Title: Glucosyl 10,11-dihydroxy-2,6-farnesadienoate

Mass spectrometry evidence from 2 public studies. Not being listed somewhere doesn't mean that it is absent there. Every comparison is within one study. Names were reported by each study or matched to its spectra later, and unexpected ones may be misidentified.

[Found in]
- fruit (Eriobotrya japonica) | 1 study
- feces (Mus musculus) | 1 study

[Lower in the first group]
- low-fiber purified diet vs chow, both with anti-PD-1 [serum of female C57BL/6J mice bearing subcutaneous tumors]: 1.8x (n=8)